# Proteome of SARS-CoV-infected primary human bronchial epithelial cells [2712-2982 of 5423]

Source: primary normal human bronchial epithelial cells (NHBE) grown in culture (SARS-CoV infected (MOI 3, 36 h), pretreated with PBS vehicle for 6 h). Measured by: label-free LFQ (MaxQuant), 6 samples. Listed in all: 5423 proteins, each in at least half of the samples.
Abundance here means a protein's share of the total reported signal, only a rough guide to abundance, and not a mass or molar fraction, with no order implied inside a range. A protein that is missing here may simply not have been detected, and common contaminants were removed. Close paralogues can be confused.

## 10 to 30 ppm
AARSD1
ABCC1
ABHD12
ACAP2
ACOT13
ADISSP
ADNP
AKAP9
AKT1S1
ANKRD17
ANKRD28
ANXA9
ARHGEF10L
ARID1A
ARK2N
ARMC1
ARMC6
ARMCX3
ASCC1
ATG16L1
ATG5
BPHL
C3
CAMSAP1
CANT1
CAP2
CAPNS2
CC2D1B
CD151
CEACAM6
CEBPZ
CHCHD6
CHID1
CHMP2A
CISD1
COA3
COG3
COG4
COMMD2
CPSF2
CPT1A
CRLF3
CYP51A1
DCPS
DDX18
DENR
DERL1
DERPC
DHX30
DIAPH2
DICER1
DMD
DNAJA4
DOCK5
DRG2
DTX2
DTX3L
DUSP14
DYSF
ECI2
EEF1A2
EEF1AKMT4-ECE2/ECE2
EIF2B4
ERCC2
ESRP2
FAM210A
FEN1
FHL3
FIS1
FRMD8
FUT8
FYCO1
GATD1
GCC2
GIT2
GLRX5
GMFB
GNA11
GNA15
GNE
GOLIM4
GOSR2
GPHN
GPN1
HEXIM1
HIF1AN
HINT2
HINT3
HMOX1
HOOK2
HTATIP2
HTATSF1
IGF1R
IGSF3
IK
INTS4
IPO11
IRS1
KIDINS220
LANCL1
LCLAT1
LCMT1
LMF2
LRCH3
LRRC40
LSG1
LSM2
LSM8
LUC7L3
MACC1
MARK3
MBP
MCC
MET
MICOS10
MLF2
MMAB
MRPL15
MRPL44
MRPL50
MRPL53
MRPS30
MRPS34
MT-CO1
MTM1
MTMR9
MUC1
NAA25
NAT10
NBAS
NCOR1
NDUFA12
NDUFB11
NDUFB4
NDUFB9
NDUFS4
NFKBIB
NLRP2
NOC2L
NOL3
NOP10
NOSIP
NT5DC3
NTPCR
NUDCD2
NUP35
NUP58
NUP85
OTULIN
OXR1
P3H1
PACS1
PANK4
PCBD1
PDCL3
PDS5A
PDZD11
PEX11B
PFDN2
PFKFB2
PGP
PHF5A
PIK3C2A
PIP4K2B
PKN2
PLD2
PLD3
POLDIP3
POLR1C
PPP2R5E
PPT1
PRAG1
PRKAG1
PRPSAP2
PRSS22
PSPH
PTEN
PTHLH
PTK7
PTPN3
PUDP
RAB11A
RAB3D
RAD21
RAD50
RBFOX2
RBM17
RBMS2
RETREG3
RIMOC1
RIN1
RNF126
RNF40
RPA3
RRAGA/RRAGB
SAA1
SAP18
SARS2
SBF1
SEH1L
SELENOS
SERPINA3
SIRPA/SIRPB1
SLC30A1
SLC35E1
SMAD2
SMARCE1
SMG9
SNAPIN
SNW1
SPCS1
SPEN
SPINT2
SRGAP1
SSBP1
STAT2
STING1
STK26
STX3
STX8
SYNJ2BP
TANC2
TAP1
TARS2
TBCE
TBL3
TIMM9
TMCC3
TMED3
TMED5
TMEM214
TMEM245
TMEM30A
TMEM41A
TNIP1
TOR1A
TPD52L1
TRAFD1
TRIR
TSPAN6
TSR1
TTPAL
TTYH3
UBE3A
UBQLN4
UFC1
UFSP2
UPK3BL2/UPK3BL1
USP6NL
UTP14A
UTP4
VAC14
VILL
VPS11
VPS25
VPS35L
VPS36
VPS50
VPS52
WASH3P/WASH2P
WBP11
WBP2
WDR5
WDR82
XRN1
YME1L1
YTHDC1
ZC3H18
ZC3H4
ZFR
ZW10